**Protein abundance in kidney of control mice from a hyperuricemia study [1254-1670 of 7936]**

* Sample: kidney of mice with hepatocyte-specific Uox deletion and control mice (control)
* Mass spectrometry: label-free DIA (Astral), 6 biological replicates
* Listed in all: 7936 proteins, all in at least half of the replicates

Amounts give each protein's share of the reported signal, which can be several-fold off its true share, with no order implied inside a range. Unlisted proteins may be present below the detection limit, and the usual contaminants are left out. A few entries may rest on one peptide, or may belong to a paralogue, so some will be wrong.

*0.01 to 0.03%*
Gene name	Protein name
Aacs	Acetoacetyl-CoA synthetase
Abcb8	Mitochondrial potassium channel ATP-binding subunit
Acmsd	2-amino-3-carboxymuconate-6-semialdehyde decarboxylase
Acot2	Acyl-coenzyme A thioesterase 2, mitochondrial
Actbl2	Beta-actin-like protein 2
Acyp2	Acylphosphatase-2
Adam17	A disintegrin and metallopeptidase domain 17
Adi1	Acireductone dioxygenase
Adsl	Adenylosuccinate lyase
Afg3l2	Mitochondrial inner membrane m-AAA protease component AFG3L2
Agrn	Agrin
Ahsa1	Activator of 90 kDa heat shock protein ATPase homolog 1
Ahsg	Alpha-2-HS-glycoprotein
Akr1c18	Aldo-keto reductase family 1 member C18
Aldh1a1	Aldehyde dehydrogenase 1A1
Ankib1	Ankyrin repeat and IBR domain-containing protein 1
Ap1g1	AP-1 complex subunit gamma-1
Ap2b1	AP-2 complex subunit beta
Apmap	Adipocyte plasma membrane-associated protein
Apoc1	Apolipoprotein C-I
Arcn1	Coatomer subunit delta
Arhgdib	Rho GDP-dissociation inhibitor 2
Arl6ip1	ADP-ribosylation factor-like protein 6-interacting protein 1
Arl8b	ADP-ribosylation factor-like protein 8B
Arpc1a	Actin-related protein 2/3 complex subunit 1A
Arpc1b	Actin-related protein 2/3 complex subunit 1B
Arpc5l	Actin-related protein 2/3 complex subunit 5-like protein
As3mt	Arsenite methyltransferase
Atic	Bifunctional purine biosynthesis protein ATIC
Blmh	Bleomycin hydrolase
Bsnd	Barttin
Cab39	Calcium-binding protein 39
Cald1	Caldesmon 1
Capg	Macrophage-capping protein
Caprin1	Caprin-1
Ccs	Copper chaperone for superoxide dismutase
Cct6a	T-complex protein 1 subunit zeta
Cd63	CD63 antigen
Cdh1	Cadherin-1
Cers2	Ceramide synthase 2
Ces1c	Carboxylesterase 1C
Cfd	Complement factor D
Cfh	Complement factor H
Chchd6	MICOS complex subunit Mic25
Chmp4b	Charged multivesicular body protein 4b
Chp1	Calcineurin B homologous protein 1
Cisd2	CDGSH iron-sulfur domain-containing protein 2
Clu	Clusterin
Cnpy2	Protein canopy homolog 2
Cntn6	Contactin-6
Comt	Catechol O-methyltransferase
Cops6	COP9 signalosome complex subunit 6
Cox7b	Cytochrome c oxidase subunit 7B, mitochondrial
Cpne3	Copine-3
Crip2	Cysteine-rich protein 2
Cryab	Alpha-crystallin B chain
Csrp3	Cysteine and glycine-rich protein 3
Ctla2b	Protein CTLA-2-beta
Cyp2a4	Cytochrome P450 2A4
Cyp2e1	Cytochrome P450 2E1
Cyp51a1	Lanosterol 14-alpha demethylase
Dctn1	Dynactin subunit 1
Ddx3x	ATP-dependent RNA helicase DDX3X
Dlg1	Disks large homolog 1
Dnaja1	DnaJ homolog subfamily A member 1
Dnajc11	DnaJ homolog subfamily C member 11
Dnm2	Dynamin-2
Dnpep	Aspartyl aminopeptidase
Dpp7	Dipeptidyl peptidase 2
Echdc3	Enoyl-CoA hydratase domain-containing protein 3, mitochondrial
Ehd3	EH domain-containing protein 3
Eif2s2	Eukaryotic translation initiation factor 2 subunit 2
Eif2s3x	Eukaryotic translation initiation factor 2 subunit 3, X-linked
Eif3d	Eukaryotic translation initiation factor 3 subunit D
Eif5	Eukaryotic translation initiation factor 5
Eif6	Eukaryotic translation initiation factor 6
Enah	Protein enabled homolog
Eprs1	Bifunctional glutamate/proline--tRNA ligase
Erp44	Endoplasmic reticulum resident protein 44
Fam136a	Protein FAM136A
Fam162a	Protein FAM162A
Fam210a	Protein FAM210A
Fkbp3	Peptidyl-prolyl cis-trans isomerase FKBP3
Flnc	Filamin-C
G3bp1	Ras GTPase-activating protein-binding protein 1
G3bp2	Ras GTPase-activating protein-binding protein 2
G6pc1	Glucose-6-phosphatase catalytic subunit 1
Get3	ATPase GET3
Gfm1	Elongation factor G, mitochondrial
Glod5	Glyoxalase domain-containing protein 5
Gng5	Guanine nucleotide-binding protein G(I)/G(S)/G(O) subunit gamma-5
Gnpda1	Glucosamine-6-phosphate deaminase 1
Gpd1l	Glycerol-3-phosphate dehydrogenase 1-like protein
Gpd2	Glycerol-3-phosphate dehydrogenase, mitochondrial
Gphn	Gephyrin
Gpm6a	Neuronal membrane glycoprotein M6-a
Hacd2	Very-long-chain (3R)-3-hydroxyacyl-CoA dehydratase 2
Hap1	Huntingtin-associated protein 1
Hdhd2	Haloacid dehalogenase-like hydrolase domain-containing protein 2
Hdlbp	Vigilin
Hmga1	High mobility group protein HMG-I/HMG-Y
Hmgb2	High mobility group protein B2
Hnrnpa1	Heterogeneous nuclear ribonucleoprotein A1
Hnrnpc	Heterogeneous nuclear ribonucleoproteins C1/C2
Hnrnpul2	Heterogeneous nuclear ribonucleoprotein U-like protein 2
Hpcal1	Hippocalcin-like protein 1
Hprt1	Hypoxanthine-guanine phosphoribosyltransferase
Hrg	Histidine-rich glycoprotein
Hsd17b11	Estradiol 17-beta-dehydrogenase 11
Hsd3b3	3 beta-hydroxysteroid dehydrogenase/Delta 5-->4-isomerase type 3
Hspa2	Heat shock-related 70 kDa protein 2
Hyou1	Hypoxia up-regulated protein 1
Ide	Insulin-degrading enzyme
Igkv14-111	Immunoglobulin kappa variable 14-111
Igkv17-121	Immunoglobulin kappa variable 17-127
Iqgap1	Ras GTPase-activating-like protein IQGAP1
Irgm1	Immunity-related GTPase family M protein 1
Isyna1	Inositol-3-phosphate synthase 1
Itga1	Integrin alpha-1
Itga6	Integrin alpha-6
Jchain	Immunoglobulin J chain
Khdrbs1	KH domain-containing, RNA-binding, signal transduction-associated protein 1
Khsrp	Far upstream element-binding protein 2
Lamb2	Laminin subunit beta-2
Lims2	LIM and senescent cell antigen-like-containing domain protein 2
Lman1	Protein ERGIC-53
Lmnb2	Lamin-B2
Lrba	Lipopolysaccharide-responsive and beige-like anchor protein
Lrrfip1	Leucine-rich repeat flightless-interacting protein 1
Lum	Lumican
Lypla2	Acyl-protein thioesterase 2
Lyrm4	LYR motif-containing protein 4
M6pr	Cation-dependent mannose-6-phosphate receptor
Macrod1	ADP-ribose glycohydrolase MACROD1
Manf	Mesencephalic astrocyte-derived neurotrophic factor
Mapk1	Mitogen-activated protein kinase 1
Micos10	MICOS complex subunit Mic10
Mrpl12	Large ribosomal subunit protein bL12m
Mrps12	Small ribosomal subunit protein uS12m
Msi2	RNA-binding protein Musashi homolog 2
Mthfsl	5-formyltetrahydrofolate cyclo-ligase
Mtnd1	NADH-ubiquinone oxidoreductase chain 1
Myh14	Myosin-14
Myo7b	Unconventional myosin-VIIb
Nagk	N-acetyl-D-glucosamine kinase
Ndufaf4	NADH dehydrogenase [ubiquinone] 1 alpha subcomplex assembly factor 4
Nherf2	Na(+)/H(+) exchange regulatory cofactor NHE-RF2
Nme3	Nucleoside diphosphate kinase 3
Nono	Non-POU domain-containing octamer-binding protein
Nqo2	Ribosyldihydronicotinamide dehydrogenase [quinone]
Nsf	Vesicle-fusing ATPase
Nudt8	Mitochondrial coenzyme A diphosphatase NUDT8
Ogdhl	oxoglutarate dehydrogenase (succinyl-transferring)
Opa3	Optic atrophy 3 protein homolog
Ostf1	Osteoclast-stimulating factor 1
Oxa1l	Mitochondrial inner membrane protein OXA1L
Palld	Palladin
Parva	Alpha-parvin
Pbld2	Phenazine biosynthesis-like domain-containing protein 2
Pcbd2	Pterin-4-alpha-carbinolamine dehydratase 2
Pdcd6ip	Programmed cell death 6-interacting protein
Pdk2	[Pyruvate dehydrogenase (acetyl-transferring)] kinase isozyme 2, mitochondrial
Pdlim5	PDZ and LIM domain protein 5
Pfn2	Profilin-2
Pitpna	Phosphatidylinositol transfer protein alpha isoform
Plxnb2	Plexin-B2
Pm20d1	N-fatty-acyl-amino acid synthase/hydrolase PM20D1
Pmpcb	Mitochondrial-processing peptidase subunit beta
Pnpo	Pyridoxine-5'-phosphate oxidase
Ppp2ca	Serine/threonine-protein phosphatase 2A catalytic subunit alpha isoform
Prkar2a	cAMP-dependent protein kinase type II-alpha regulatory subunit
Prkca	Protein kinase C
Prkn	E3 ubiquitin-protein ligase parkin
Prodh2	Hydroxyproline dehydrogenase
Prps1	Ribose-phosphate pyrophosphokinase 1
Prxl2a	Peroxiredoxin-like 2A
Psma4	Proteasome subunit alpha type-4
Psmb2	Proteasome subunit beta type-2
Psmb5	Proteasome subunit beta type-5
Psmb6	Proteasome subunit beta type-6
Psmc6	26S proteasome regulatory subunit 10B
Psmd1	26S proteasome non-ATPase regulatory subunit 1
Psmd11	26S proteasome non-ATPase regulatory subunit 11
Psmd2	26S proteasome non-ATPase regulatory subunit 2
Psmd3	26S proteasome non-ATPase regulatory subunit 3
Psmd7	26S proteasome non-ATPase regulatory subunit 7
Ptges2	Prostaglandin E synthase 2
Pts	6-pyruvoyl tetrahydrobiopterin synthase
Pum2	Pumilio homolog 2
Pura	Transcriptional activator protein Pur-alpha
Pxmp2	Peroxisomal membrane protein 2
Pyroxd2	Pyridine nucleotide-disulfide oxidoreductase domain-containing protein 2
Qars1	Glutamine--tRNA ligase
Rab18	Ras-related protein Rab-18
Rab2a	Ras-related protein Rab-2A
Rab8a	Ras-related protein Rab-8A
Rala	Ras-related protein Ral-A
Rasal3	RAS protein activator like-3
Rbmx	RNA-binding motif protein, X chromosome
Rbx1	E3 ubiquitin-protein ligase RBX1
Rhcg	Ammonium transporter Rh type C
Rnaset2a	Ribonuclease T2-A
Rnpep	Aminopeptidase B
Rpl15	Large ribosomal subunit protein eL15
Rpl24	Large ribosomal subunit protein eL24
Rpl37a	Large ribosomal subunit protein eL43
Rps24	Small ribosomal subunit protein eS24
Rps29	Small ribosomal subunit protein uS14
Rrbp1	Ribosome-binding protein 1
RTRAF	RNA transcription, translation and transport factor protein
S100a13	Protein S100-A13
Sec31a	Protein transport protein Sec31A
Serpina1a	Alpha-1-antitrypsin 1-1
Slc12a3	Solute carrier family 12 member 3
Slc22a2	Solute carrier family 22 member 2
Slc25a16	Solute carrier family 25 member 16
Slc25a42	Mitochondrial coenzyme A transporter SLC25A42
Slc8a1	Sodium/calcium exchanger isoform NaCa7
Slco1a6	Solute carrier organic anion transporter family member 1A6
Smpdl3a	Cyclic GMP-AMP phosphodiesterase SMPDL3A
Snrpa	U1 small nuclear ribonucleoprotein A
Spag9	C-Jun-amino-terminal kinase-interacting protein 4
Srsf6	Serine/arginine-rich splicing factor 6
Ssr1	Translocon-associated protein subunit alpha
Stard10	START domain-containing protein 10
Stau1	Double-stranded RNA-binding protein Staufen homolog 1
Stk4	Serine/threonine-protein kinase 4
Strap	Serine-threonine kinase receptor-associated protein
Stt3a	Dolichyl-diphosphooligosaccharide--protein glycosyltransferase subunit STT3A
Syncrip	Heterogeneous nuclear ribonucleoprotein Q
Tars1	Threonine--tRNA ligase 1, cytoplasmic
Timm44	Mitochondrial import inner membrane translocase subunit TIM44
Timm8b	Mitochondrial import inner membrane translocase subunit Tim8 B
Tinagl1	Tubulointerstitial nephritis antigen-like
Tm9sf2	Transmembrane 9 superfamily member 2
Tm9sf3	Transmembrane 9 superfamily member 3
Tmed4	Transmembrane emp24 domain-containing protein 4
Tmed9	Transmembrane emp24 domain-containing protein 9
Tmem120a	Transmembrane protein 120A
Tmem213	Transmembrane protein 213
Tmem256	Transmembrane protein 256
Tmigd1	Transmembrane and immunoglobulin domain-containing protein 1
Tmod3	Tropomodulin-3
Tmt1a3	Methyltransferase like 7A3
Tomm70	Mitochondrial import receptor subunit TOM70
Trpc2	Short transient receptor potential channel 2
Txndc5	Thioredoxin domain-containing protein 5
Uap1l1	UDP-N-acetylhexosamine pyrophosphorylase-like protein 1
Ube2m	NEDD8-conjugating enzyme Ubc12
Upf1	Regulator of nonsense transcripts 1
Uqcr11	Cytochrome b-c1 complex subunit 10
Urod	Uroporphyrinogen decarboxylase
Usp5	Ubiquitin carboxyl-terminal hydrolase 5
Vars1	Valine--tRNA ligase
Vtn	Vitronectin
Wdr26	WD repeat-containing protein 26
Ywhah	14-3-3 protein eta

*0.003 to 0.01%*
Gene	Description
A0A097PUD0	Anti-dectin-1 15E2 light chain
Aarsd1	Alanyl-tRNA editing protein Aarsd1
Abcc2	ATP-binding cassette sub-family C member 2
Abce1	ATP-binding cassette sub-family E member 1
Acot8	Acyl-coenzyme A thioesterase 8
Acsf2	Medium-chain acyl-CoA ligase ACSF2, mitochondrial
Agpat3	1-acyl-sn-glycerol-3-phosphate acyltransferase gamma
Aimp1	Aminoacyl tRNA synthase complex-interacting multifunctional protein 1
Aktip	AKT-interacting protein
Anxa13	Annexin A13
Apob	Apolipoprotein B-100
Apoe	Apolipoprotein E
Aprt	Adenine phosphoribosyltransferase
Arf6	ADP-ribosylation factor 6
Arhgap1	Rho GTPase-activating protein 1
Arrb1	Beta-arrestin-1
Arsb	Arylsulfatase B
Asah1	Acid ceramidase
Atp11c	Phospholipid-transporting ATPase 11C
Atp1a3	Sodium/potassium-transporting ATPase subunit alpha-3
Atp1b3	Sodium/potassium-transporting ATPase subunit beta-3
Atp6ap1	V-type proton ATPase subunit S1
Bola3	BolA-like protein 3
Bpgm	Bisphosphoglycerate mutase
Caskin2	Caskin-2
Ccdc47	PAT complex subunit CCDC47
Ccdc90b	Coiled-coil domain-containing protein 90B, mitochondrial
Cd34	Hematopoietic progenitor cell antigen CD34
Chchd2	Coiled-coil-helix-coiled-coil-helix domain-containing protein 2
Cherp	Calcium homeostasis endoplasmic reticulum protein
Cnn1	Calponin-1
Cnn2	Calponin-2
Coa3	Cytochrome c oxidase assembly factor 3 homolog, mitochondrial
Col4a2	Collagen alpha-2(IV) chain
Copb1	Coatomer subunit beta
Copg1	Coatomer subunit gamma-1
Cops4	COP9 signalosome complex subunit 4
Coq7	NADPH-dependent 3-demethoxyubiquinone 3-hydroxylase, mitochondrial
Cox17	Cytochrome c oxidase copper chaperone
Cpox	Oxygen-dependent coproporphyrinogen-III oxidase, mitochondrial
Crocc	Rootletin
Csnk2b	Casein kinase II subunit beta
Dazap1	DAZ-associated protein 1
Dcps	m7GpppX diphosphatase
Dynll1	Dynein light chain 1, cytoplasmic
Eif3a	Eukaryotic translation initiation factor 3 subunit A
Eif3f	Eukaryotic translation initiation factor 3 subunit F
Eif3l	Eukaryotic translation initiation factor 3 subunit L
Eif4b	Eukaryotic translation initiation factor 4B
Eif4e	Eukaryotic translation initiation factor 4E
Elob	Elongin-B
Emc4	ER membrane protein complex subunit 4
Etfrf1	Electron transfer flavoprotein regulatory factor 1
Farsb	Phenylalanine--tRNA ligase beta subunit
Fdx1	Adrenodoxin, mitochondrial
Fetub	Fetuin-B
Fus	RNA-binding protein FUS
G6pdx	Glucose-6-phosphate 1-dehydrogenase X
Gamt	Guanidinoacetate N-methyltransferase
Glrx3	Glutaredoxin-3
Gm58665	Uncharacterized protein
Gmpr	GMP reductase 1
Gnai1	Guanine nucleotide-binding protein G(i) subunit alpha-1
Gpc1	Glypican-1
H2-K1	H-2 class I histocompatibility antigen, K-B alpha chain
H6pd	GDH/6PGL endoplasmic bifunctional protein
Has1	Hyaluronan synthase 1
Hdhd3	Haloacid dehalogenase-like hydrolase domain-containing protein 3
Hnrnpf	Heterogeneous nuclear ribonucleoprotein F
Hnrnph1	Heterogeneous nuclear ribonucleoprotein H
Hp	Haptoglobin
Hsdl2	Hydroxysteroid dehydrogenase-like protein 2
Igkv12-44	Immunoglobulin kappa variable 12-44
Impa1	Inositol monophosphatase 1
Iscu	Iron-sulfur cluster assembly enzyme ISCU
Kif5b	Kinesin-1 heavy chain
Kras	GTPase KRas
Krt7	Keratin, type II cytoskeletal 7
Kyat1	Kynurenine--oxoglutarate transaminase 1
Lama5	Laminin subunit alpha-5
Lamc1	Laminin subunit gamma-1
Lars2	Probable leucine--tRNA ligase, mitochondrial
Lims1	LIM and senescent cell antigen-like-containing domain protein 1
Lmf2	Lipase maturation factor 2
Ly6a	Lymphocyte antigen 6A-2/6E-1
Maoa	Amine oxidase [flavin-containing] A
Map2k1	Dual specificity mitogen-activated protein kinase kinase 1
Mapre1	Microtubule-associated protein RP/EB family member 1
Matr3	Matrin-3
Mgam	Maltase-glucoamylase
Mindy1	Ubiquitin carboxyl-terminal hydrolase MINDY-1
Mlh3	MutL homolog 3
Mrpl46	Large ribosomal subunit protein mL46
Mrpl50	Large ribosomal subunit protein mL50
Mrps34	Small ribosomal subunit protein mS34
Mrps6	Small ribosomal subunit protein bS6m
Mrps7	Small ribosomal subunit protein uS7m
Myh11	Myosin-11
Naga	Alpha-N-acetylgalactosaminidase
Napa	Alpha-soluble NSF attachment protein
Nudt12	NAD-capped RNA hydrolase NUDT12
Nup93	Nuclear pore complex protein Nup93
Nutf2	Nuclear transport factor 2
Pdp2	[Pyruvate dehydrogenase [acetyl-transferring]]-phosphatase 2, mitochondrial
Pdzk1ip1	PDZK1-interacting protein 1
Pfdn5	Prefoldin subunit 5
Pip4k2c	Phosphatidylinositol 5-phosphate 4-kinase type-2 gamma
Pklr	Pyruvate kinase PKLR
Pmm2	Phosphomannomutase 2
Ppp1r21	Protein phosphatase 1 regulatory subunit 21
Prelp	Prolargin
Psmc2	26S proteasome regulatory subunit 7
Psmc3	26S proteasome regulatory subunit 6A
Psmd4	26S proteasome non-ATPase regulatory subunit 4
Ptprf	Receptor-type tyrosine-protein phosphatase F
Pygm	Glycogen phosphorylase, muscle form
Q91V76	Ester hydrolase C11orf54 homolog
QNG1	Queuosine 5'-phosphate N-glycosylase/hydrolase
Rabgap1	Rab GTPase-activating protein 1
Rap1gap2	Rap1 GTPase-activating protein 2
Rbp4	Retinol-binding protein 4
Rer1	Protein RER1
Retsat	All-trans-retinol 13,14-reductase
Romo1	Reactive oxygen species modulator 1
Rp1	Oxygen-regulated protein 1
Rpl35	Large ribosomal subunit protein uL29
Rpl9	Large ribosomal subunit protein uL6
Rplp1	Large ribosomal subunit protein P1
Sar1a	Small COPII coat GTPase SAR1A
Sec13	Protein SEC13 homolog
Sec16a	Protein transport protein Sec16A
Seh1l	Nucleoporin SEH1
Septin2	Septin-2
Serpinb1a	Leukocyte elastase inhibitor A
Sigirr	Single Ig IL-1-related receptor
Slc25a45	Solute carrier family 25 member 45
Slc2a5	Solute carrier family 2, facilitated glucose transporter member 5
Slc33a1	Acetyl-coenzyme A transporter 1
Slc5a10	Sodium/mannose cotransporter SLC5A10
Slirp	SRA stem-loop-interacting RNA-binding protein, mitochondrial
Snrpb	Small nuclear ribonucleoprotein-associated protein B
Snrpd3	Small nuclear ribonucleoprotein Sm D3
Sorbs2	Sorbin and SH3 domain-containing protein 2
Ssbp1	Single-stranded DNA-binding protein, mitochondrial
Stk24	Serine/threonine-protein kinase 24
Stt3b	Dolichyl-diphosphooligosaccharide--protein glycosyltransferase subunit STT3B
Tfip11	Tuftelin-interacting protein 11
Tmem126b	Complex I assembly factor TMEM126B, mitochondrial
Tmem33	Transmembrane protein 33
Tmpo	Lamina-associated polypeptide 2, isoforms beta/delta/epsilon/gamma
Tns2	Tensin-2
Tomm5	Mitochondrial import receptor subunit TOM5 homolog
Top1	DNA topoisomerase 1
Tpd52	Tumor protein D52
Treh	Trehalase
Trip12	E3 ubiquitin-protein ligase TRIP12
Twf1	Twinfilin-1
Ufm1	Ubiquitin-fold modifier 1
Vnn1	Pantetheinase
Vps51	Vacuolar protein sorting-associated protein 51 homolog